**APZ42_026440, Peptidyl-prolyl cis-trans isomerase in Daphnia magna**

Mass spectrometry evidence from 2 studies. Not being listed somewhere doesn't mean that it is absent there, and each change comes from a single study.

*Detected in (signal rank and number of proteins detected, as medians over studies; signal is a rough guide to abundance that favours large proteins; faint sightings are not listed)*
- whole organism [#900 of 2300 (1 study)]
- whole body [#1500 of 4400 (1 study)]
- gut [#2200 of 5000 (1 study)]